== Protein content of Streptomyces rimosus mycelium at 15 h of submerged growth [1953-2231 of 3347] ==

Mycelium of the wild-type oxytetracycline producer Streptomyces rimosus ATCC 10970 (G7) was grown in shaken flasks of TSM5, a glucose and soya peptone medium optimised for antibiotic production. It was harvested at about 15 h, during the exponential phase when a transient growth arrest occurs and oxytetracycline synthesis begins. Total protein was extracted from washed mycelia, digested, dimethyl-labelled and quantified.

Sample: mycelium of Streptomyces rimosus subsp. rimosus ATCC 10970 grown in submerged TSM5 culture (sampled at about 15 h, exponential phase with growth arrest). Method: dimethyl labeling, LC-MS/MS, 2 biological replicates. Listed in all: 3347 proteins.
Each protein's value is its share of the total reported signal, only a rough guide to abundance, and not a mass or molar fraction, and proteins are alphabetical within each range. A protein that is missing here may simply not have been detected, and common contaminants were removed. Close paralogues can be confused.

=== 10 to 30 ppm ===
id	name
coaD	pantetheine-phosphate adenylyltransferase
CP048261.1_prot_2765	amino acid permease
CP048261.1_prot_QST78903.1_151	GNAT family N-acetyltransferase
CP048261.1_prot_QST78967.1_228	acyl carrier protein
CP048261.1_prot_QST79012.1_281	DUF5133 domain-containing protein
CP048261.1_prot_QST79023.1_294	hypothetical protein
CP048261.1_prot_QST79169.1_482	oxidoreductase
CP048261.1_prot_QST79232.1_553	VOC family virulence protein
CP048261.1_prot_QST79330.1_658	ATP-dependent DNA ligase
CP048261.1_prot_QST79483.1_842	LLM class flavin-dependent oxidoreductase
CP048261.1_prot_QST79532.1_897	DUF4442 domain-containing protein
CP048261.1_prot_QST79614.1_1000	hypothetical protein
CP048261.1_prot_QST79630.1_1016	S9 family peptidase
CP048261.1_prot_QST79639.1_1027	pyridoxamine 5-phosphate oxidase family protein
CP048261.1_prot_QST79661.1_1052	CDP-alcohol phosphatidyltransferase family protein
CP048261.1_prot_QST79761.1_1163	IclR family transcriptional regulator
CP048261.1_prot_QST79814.1_1235	response regulator transcription factor
CP048261.1_prot_QST79842.1_1267	cytoplasmic protein
CP048261.1_prot_QST79901.1_1333	hypothetical protein
CP048261.1_prot_QST79938.1_1376	CDP-alcohol phosphatidyltransferase family protein
CP048261.1_prot_QST79950.1_1389	CGNR zinc finger domain-containing protein
CP048261.1_prot_QST80040.1_1490	3-oxoacyl-ACP reductase
CP048261.1_prot_QST80183.1_1658	N(G),N(G)-dimethylarginine dimethylaminohydrolase
CP048261.1_prot_QST80217.1_1700	gas vesicle protein
CP048261.1_prot_QST80314.1_1811	Asp23/Gls24 family envelope stress response protein
CP048261.1_prot_QST80323.1_1820	hypothetical protein
CP048261.1_prot_QST80406.1_1917	thiamine-binding protein
CP048261.1_prot_QST80419.1_1931	TerC family protein
CP048261.1_prot_QST80423.1_1937	DUF1697 domain-containing protein
CP048261.1_prot_QST80509.1_2039	LON peptidase substrate-binding domain-containing protein
CP048261.1_prot_QST80519.1_2050	thioredoxin domain-containing protein
CP048261.1_prot_QST80549.1_2084	TetR/AcrR family transcriptional regulator
CP048261.1_prot_QST80567.1_2103	alpha/beta fold hydrolase
CP048261.1_prot_QST80586.1_2125	RNA-binding protein
CP048261.1_prot_QST80589.1_2129	aminotransferase class V-fold PLP-dependent enzyme
CP048261.1_prot_QST80606.1_2147	efflux RND transporter permease subunit
CP048261.1_prot_QST80611.1_2152	DUF3043 domain-containing protein
CP048261.1_prot_QST80614.1_2157	bifunctional adenosylcobinamide kinase/adenosylcobinamide-phosphate guanylyltransferase
CP048261.1_prot_QST80619.1_2164	endo alpha-1,4 polygalactosaminidase
CP048261.1_prot_QST80678.1_2238	multicopper oxidase family protein
CP048261.1_prot_QST80826.1_2406	3-alpha,7-alpha,12-alpha-trihydroxy-5-beta-cholest-24-enoyl-CoA hydratase
CP048261.1_prot_QST80930.1_2529	response regulator transcription factor
CP048261.1_prot_QST80976.1_2589	deoxyguanosinetriphosphate triphosphohydrolase
CP048261.1_prot_QST81072.1_2706	DegV family protein
CP048261.1_prot_QST81083.1_2719	nicotinate-nucleotide adenylyltransferase
CP048261.1_prot_QST81120.1_2763	Fpg/Nei family DNA glycosylase
CP048261.1_prot_QST81174.1_2828	DUF1707 domain-containing protein
CP048261.1_prot_QST81177.1_2832	DUF742 domain-containing protein
CP048261.1_prot_QST81309.1_2991	penicillin-binding protein
CP048261.1_prot_QST81326.1_3008	MBL fold metallo-hydrolase
CP048261.1_prot_QST81330.1_3014	ABC transporter substrate-binding protein
CP048261.1_prot_QST81374.1_3064	uroporphyrinogen-III synthase
CP048261.1_prot_QST81391.1_3082	FHA domain-containing protein
CP048261.1_prot_QST81415.1_3107	winged helix-turn-helix domain-containing protein
CP048261.1_prot_QST81425.1_3121	stage II sporulation protein M
CP048261.1_prot_QST81510.1_3218	ABC transporter ATP-binding protein
CP048261.1_prot_QST81524.1_3234	HNH endonuclease
CP048261.1_prot_QST81568.1_3281	SDR family oxidoreductase
CP048261.1_prot_QST81656.1_3389	carbonic anhydrase
CP048261.1_prot_QST81775.1_3524	LLM class F420-dependent oxidoreductase
CP048261.1_prot_QST81941.1_3712	NADH-quinone oxidoreductase subunit C
CP048261.1_prot_QST81944.1_3717	RDD family protein
CP048261.1_prot_QST81953.1_3727	outer membrane lipoprotein carrier protein LolA
CP048261.1_prot_QST82002.1_3784	hypothetical protein
CP048261.1_prot_QST82117.1_3924	GntR family transcriptional regulator
CP048261.1_prot_QST82169.1_3988	helix-turn-helix transcriptional regulator
CP048261.1_prot_QST82263.1_4091	GNAT family N-acetyltransferase
CP048261.1_prot_QST82284.1_4113	TrmH family RNA methyltransferase
CP048261.1_prot_QST82373.1_4216	NUDIX hydrolase
CP048261.1_prot_QST82380.1_4224	SsgA family sporulation/cell division regulator
CP048261.1_prot_QST82388.1_4234	cytochrome ubiquinol oxidase subunit I
CP048261.1_prot_QST82397.1_4244	PadR family transcriptional regulator
CP048261.1_prot_QST82479.1_4338	long-chain fatty acid--CoA ligase
CP048261.1_prot_QST82595.1_4477	ACP S-malonyltransferase
CP048261.1_prot_QST82638.1_4526	oxidoreductase
CP048261.1_prot_QST82639.1_4527	HAD-IB family hydrolase
CP048261.1_prot_QST82671.1_4560	NAD(P)-binding domain-containing protein
CP048261.1_prot_QST82809.1_4720	helix-turn-helix transcriptional regulator
CP048261.1_prot_QST82844.1_4758	LacI family transcriptional regulator
CP048261.1_prot_QST82896.1_4818	flavin reductase family protein
CP048261.1_prot_QST82914.1_4837	MurR/RpiR family transcriptional regulator
CP048261.1_prot_QST83107.1_5063	hypothetical protein
CP048261.1_prot_QST83152.1_5118	esterase family protein
CP048261.1_prot_QST83244.1_5225	SpoIIE family protein phosphatase
CP048261.1_prot_QST83252.1_5236	exodeoxyribonuclease VII large subunit
CP048261.1_prot_QST83458.1_5470	PadR family transcriptional regulator
CP048261.1_prot_QST83467.1_5481	response regulator transcription factor
CP048261.1_prot_QST83644.1_5686	class I SAM-dependent methyltransferase
CP048261.1_prot_QST83735.1_5788	Lrp/AsnC family transcriptional regulator
CP048261.1_prot_QST83930.1_6011	TetR family transcriptional regulator
CP048261.1_prot_QST83969.1_6056	hypothetical protein
CP048261.1_prot_QST83970.1_6057	FAD-binding protein
CP048261.1_prot_QST84035.1_6143	2OG-Fe dioxygenase family protein
CP048261.1_prot_QST84222.1_6368	DUF2795 domain-containing protein
CP048261.1_prot_QST84223.1_6369	ATP-grasp domain-containing protein
CP048261.1_prot_QST84224.1_6370	CocE/NonD family hydrolase
CP048261.1_prot_QST84235.1_6381	phosphoadenylyl-sulfate reductase
CP048261.1_prot_QST84342.1_6507	ROK family glucokinase
CP048261.1_prot_QST84388.1_6556	MBL fold metallo-hydrolase
CP048261.1_prot_QST84411.1_6580	O-acetyl-ADP-ribose deacetylase
CP048261.1_prot_QST84454.1_6628	DUF5107 domain-containing protein
CP048261.1_prot_QST84545.1_6745	cytochrome P450
CP048261.1_prot_QST84632.1_6849	M1 family metallopeptidase
CP048261.1_prot_QST84692.1_6925	cytochrome P450
CP048261.1_prot_QST84731.1_6972	TIGR03086 family protein
CP048261.1_prot_QST84796.1_7038	alpha/beta hydrolase
CP048261.1_prot_QST84808.1_7050	TetR family transcriptional regulator
CP048261.1_prot_QST84850.1_7106	methyltransferase domain-containing protein
CP048261.1_prot_QST84855.1_7111	PPOX class F420-dependent oxidoreductase
CP048261.1_prot_QST84864.1_7123	acyl-CoA thioesterase II
CP048261.1_prot_QST84904.1_7177	HAD family phosphatase
CP048261.1_prot_QST85162.1_7523	hypothetical protein
CP048261.1_prot_QST85246.1_7617	SDR family oxidoreductase
CP048261.1_prot_QST85251.1_7622	iron-siderophore ABC transporter substrate-binding protein
CP048261.1_prot_QST85742.1_1631	aldehyde dehydrogenase family protein
CP048261.1_prot_QST85784.1_1927	FAD-dependent oxidoreductase
CP048261.1_prot_QST85804.1_2076	MoxR family ATPase
CP048261.1_prot_QST85806.1_2113	endonuclease
CP048261.1_prot_QST85963.1_3337	potassium/proton antiporter
CP048261.1_prot_QST86011.1_3775	UbiX family flavin prenyltransferase
CP048261.1_prot_QST86038.1_3965	MerR family transcriptional regulator
CP048261.1_prot_QST86060.1_4205	beta-lactamase family protein
CP048261.1_prot_QST86098.1_4572	DeoR/GlpR transcriptional regulator
CP048261.1_prot_QST86215.1_5539	protein-tyrosine-phosphatase
CP048261.1_prot_QST86239.1_5796	cell division initiation protein
CP048261.1_prot_QST86306.1_6319	pyrimidine reductase family protein
CP048261.1_prot_QST86489.1_7717	CBS domain-containing protein
CP048262.1_prot_QST86572.1_54	MFS transporter
CP048262.1_prot_QST86738.1_256	hypothetical protein
CP048262.1_prot_QST86747.1_266	DNA primase
iolB	5-deoxy-glucuronate isomerase
mshA	D-inositol-3-phosphate glycosyltransferase
rfbB	dTDP-glucose 4,6-dehydratase
rimI	ribosomal protein S18-alanine N-acetyltransferase
rnpA	ribonuclease P protein component

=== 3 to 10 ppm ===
id	protein
aroH	chorismate mutase
bioB	biotin synthase BioB
clpS	ATP-dependent Clp protease adapter ClpS
CP048261.1_prot_4476	thiamine pyrophosphate-binding protein
CP048261.1_prot_QST78791.1_8	helix-turn-helix domain-containing protein
CP048261.1_prot_QST78930.1_185	FUSC family protein
CP048261.1_prot_QST79013.1_282	RNA polymerase sigma factor SigF
CP048261.1_prot_QST79058.1_340	hypothetical protein
CP048261.1_prot_QST79070.1_354	GNAT family N-acetyltransferase
CP048261.1_prot_QST79084.1_372	serine/threonine-protein phosphatase
CP048261.1_prot_QST79316.1_644	TetR/AcrR family transcriptional regulator
CP048261.1_prot_QST79321.1_649	cytochrome c oxidase assembly protein
CP048261.1_prot_QST79719.1_1114	TetR/AcrR family transcriptional regulator
CP048261.1_prot_QST79875.1_1304	YdcF family protein
CP048261.1_prot_QST79917.1_1350	hypothetical protein
CP048261.1_prot_QST79968.1_1408	ABC transporter permease
CP048261.1_prot_QST79975.1_1415	1-acyl-sn-glycerol-3-phosphate acyltransferase
CP048261.1_prot_QST80059.1_1511	WYL domain-containing protein
CP048261.1_prot_QST80073.1_1525	site-2 protease family protein
CP048261.1_prot_QST80080.1_1533	aquaporin family protein
CP048261.1_prot_QST80211.1_1694	gas vesicle protein
CP048261.1_prot_QST80243.1_1732	ATP-binding protein
CP048261.1_prot_QST80293.1_1789	TldD/PmbA family protein
CP048261.1_prot_QST80313.1_1810	hypothetical protein
CP048261.1_prot_QST80324.1_1821	prolyl oligopeptidase family serine peptidase
CP048261.1_prot_QST80345.1_1845	DsbA family oxidoreductase
CP048261.1_prot_QST80412.1_1923	LacI family transcriptional regulator
CP048261.1_prot_QST80422.1_1935	glycerophosphodiester phosphodiesterase
CP048261.1_prot_QST80435.1_1955	class I SAM-dependent methyltransferase
CP048261.1_prot_QST80439.1_1959	lytic transglycosylase
CP048261.1_prot_QST80461.1_1985	AAA family ATPase
CP048261.1_prot_QST80502.1_2032	RidA family protein
CP048261.1_prot_QST80523.1_2054	Na+/H+ antiporter
CP048261.1_prot_QST80642.1_2193	AMP-binding protein
CP048261.1_prot_QST80681.1_2242	hypothetical protein
CP048261.1_prot_QST80689.1_2250	ABC transporter permease
CP048261.1_prot_QST80715.1_2284	DUF4429 domain-containing protein
CP048261.1_prot_QST80827.1_2408	DUF4328 domain-containing protein
CP048261.1_prot_QST80837.1_2420	acyl-CoA dehydrogenase
CP048261.1_prot_QST80878.1_2467	hypothetical protein
CP048261.1_prot_QST80917.1_2513	HpcH/HpaI aldolase/citrate lyase family protein
CP048261.1_prot_QST80974.1_2587	pyridoxal-phosphate dependent enzyme
CP048261.1_prot_QST81023.1_2648	zinc ABC transporter substrate-binding protein
CP048261.1_prot_QST81108.1_2749	hypothetical protein
CP048261.1_prot_QST81437.1_3134	hypothetical protein
CP048261.1_prot_QST81466.1_3167	HAMP domain-containing histidine kinase
CP048261.1_prot_QST81543.1_3256	TetR/AcrR family transcriptional regulator
CP048261.1_prot_QST81794.1_3544	pyridoxamine 5-phosphate oxidase
CP048261.1_prot_QST81965.1_3739	NADH-quinone oxidoreductase subunit J
CP048261.1_prot_QST81981.1_3757	hypothetical protein
CP048261.1_prot_QST82016.1_3801	helix-turn-helix transcriptional regulator
CP048261.1_prot_QST82052.1_3844	acyltransferase family protein
CP048261.1_prot_QST82104.1_3906	TetR family transcriptional regulator
CP048261.1_prot_QST82213.1_4034	cysteine hydrolase
CP048261.1_prot_QST82254.1_4081	TetR/AcrR family transcriptional regulator
CP048261.1_prot_QST82271.1_4099	protein kinase
CP048261.1_prot_QST82276.1_4105	molybdenum cofactor guanylyltransferase
CP048261.1_prot_QST82302.1_4137	penicillin-binding protein 2
CP048261.1_prot_QST82406.1_4255	ABC transporter ATP-binding protein
CP048261.1_prot_QST82461.1_4315	winged helix-turn-helix transcriptional regulator
CP048261.1_prot_QST82508.1_4372	CatB-related O-acetyltransferase
CP048261.1_prot_QST82622.1_4510	NUDIX hydrolase
CP048261.1_prot_QST82660.1_4549	DNA polymerase III subunit delta
CP048261.1_prot_QST82663.1_4552	ABC transporter ATP-binding protein
CP048261.1_prot_QST82694.1_4590	helix-turn-helix domain-containing protein
CP048261.1_prot_QST82747.1_4650	amino-acid N-acetyltransferase
CP048261.1_prot_QST82755.1_4659	VOC family protein
CP048261.1_prot_QST82801.1_4711	inorganic phosphate transporter
CP048261.1_prot_QST82816.1_4727	helix-turn-helix transcriptional regulator
CP048261.1_prot_QST82825.1_4736	ankyrin repeat domain-containing protein
CP048261.1_prot_QST82831.1_4742	transcriptional repressor
CP048261.1_prot_QST82832.1_4744	ABC transporter ATP-binding protein
CP048261.1_prot_QST82848.1_4762	HAMP domain-containing histidine kinase
CP048261.1_prot_QST82950.1_4879	TetR/AcrR family transcriptional regulator
CP048261.1_prot_QST82961.1_4892	DUF4097 domain-containing protein
CP048261.1_prot_QST83015.1_4956	TetR/AcrR family transcriptional regulator
CP048261.1_prot_QST83017.1_4959	esterase
CP048261.1_prot_QST83058.1_5005	betaine/proline/choline family ABC transporter ATP-binding protein
CP048261.1_prot_QST83082.1_5033	2-5 RNA ligase family protein
CP048261.1_prot_QST83110.1_5066	gluconokinase
CP048261.1_prot_QST83127.1_5087	DUF2945 domain-containing protein
CP048261.1_prot_QST83245.1_5226	class I SAM-dependent methyltransferase
CP048261.1_prot_QST83345.1_5342	flippase-like domain-containing protein
CP048261.1_prot_QST83386.1_5387	hypothetical protein
CP048261.1_prot_QST83444.1_5455	amino acid ABC transporter permease
CP048261.1_prot_QST83513.1_5540	serine hydroxymethyltransferase
CP048261.1_prot_QST83557.1_5588	MarR family transcriptional regulator
CP048261.1_prot_QST83598.1_5632	aldo/keto reductase
CP048261.1_prot_QST83736.1_5789	thiamine-phosphate kinase
CP048261.1_prot_QST83747.1_5801	helix-turn-helix transcriptional regulator
CP048261.1_prot_QST83793.1_5857	Rossmann fold nucleotide-binding protein
CP048261.1_prot_QST83841.1_5910	DUF503 domain-containing protein
CP048261.1_prot_QST83977.1_6065	DUF3093 domain-containing protein
CP048261.1_prot_QST84047.1_6156	isochorismatase
CP048261.1_prot_QST84075.1_6184	LysR family transcriptional regulator
CP048261.1_prot_QST84102.1_6216	hypothetical protein
CP048261.1_prot_QST84156.1_6285	sugar ABC transporter permease
CP048261.1_prot_QST84165.1_6295	DUF3000 domain-containing protein
CP048261.1_prot_QST84217.1_6360	glycosyltransferase
CP048261.1_prot_QST84358.1_6525	ATP-dependent Clp protease ATP-binding subunit
CP048261.1_prot_QST84441.1_6615	S9 family peptidase
CP048261.1_prot_QST84452.1_6626	hypothetical protein
CP048261.1_prot_QST84475.1_6655	SfnB family sulfur acquisition oxidoreductase
CP048261.1_prot_QST84492.1_6678	hypothetical protein
CP048261.1_prot_QST84583.1_6787	aldo/keto reductase
CP048261.1_prot_QST84606.1_6819	DeoR/GlpR transcriptional regulator
CP048261.1_prot_QST84622.1_6838	acetyl-CoA C-acetyltransferase
CP048261.1_prot_QST84716.1_6953	calcineurin
CP048261.1_prot_QST84726.1_6964	helix-turn-helix domain-containing protein
CP048261.1_prot_QST84803.1_7045	helix-turn-helix domain-containing protein
CP048261.1_prot_QST84843.1_7096	hypothetical protein
CP048261.1_prot_QST84873.1_7132	MarR family transcriptional regulator
CP048261.1_prot_QST84992.1_7287	flotillin family protein
CP048261.1_prot_QST85158.1_7519	SAM-dependent methyltransferase
CP048261.1_prot_QST85253.1_7624	non-ribosomal peptide synthetase
CP048261.1_prot_QST85266.1_7640	ABC transporter ATP-binding protein
CP048261.1_prot_QST85307.1_7694	dienelactone hydrolase family protein
CP048261.1_prot_QST85339.1_7733	type I polyketide synthase
CP048261.1_prot_QST85382.1_7785	hypothetical protein
CP048261.1_prot_QST85406.1_7816	hypothetical protein
CP048261.1_prot_QST85467.1_7892	hypothetical protein
CP048261.1_prot_QST85503.1_7934	GNAT family N-acetyltransferase
CP048261.1_prot_QST85636.1_683	TetR/AcrR family transcriptional regulator
CP048261.1_prot_QST85656.1_896	DedA family protein
CP048261.1_prot_QST85673.1_1021	acetyl-CoA carboxylase
CP048261.1_prot_QST85830.1_2275	hypothetical protein
CP048261.1_prot_QST85860.1_2535	pirin family protein
CP048261.1_prot_QST85868.1_2598	divalent-cation tolerance protein CutA
CP048261.1_prot_QST85898.1_2810	6-phospho-beta-glucosidase
CP048261.1_prot_QST85992.1_3608	DUF2264 domain-containing protein
CP048261.1_prot_QST86029.1_3915	response regulator transcription factor
CP048261.1_prot_QST86034.1_3941	MarR family transcriptional regulator
CP048261.1_prot_QST86111.1_4674	sugar phosphate isomerase/epimerase
CP048261.1_prot_QST86175.1_5230	DUF1707 domain-containing protein
CP048261.1_prot_QST86268.1_6064	hypothetical protein
CP048261.1_prot_QST86300.1_6262	DeoR/GlpR transcriptional regulator
CP048261.1_prot_QST86355.1_6674	DUF1266 domain-containing protein
CP048261.1_prot_QST86524.1_7954	Dabb family protein
CP048262.1_prot_QST86549.1_24	hypothetical protein
guaD	guanine deaminase
mutM	bifunctional DNA-formamidopyrimidine glycosylase/DNA-(apurinic or apyrimidinic site) lyase
panB	3-methyl-2-oxobutanoate hydroxymethyltransferase
rsmD	16S rRNA (guanine(966)-N(2))-methyltransferase RsmD
trmD	tRNA (guanosine(37)-N1)-methyltransferase TrmD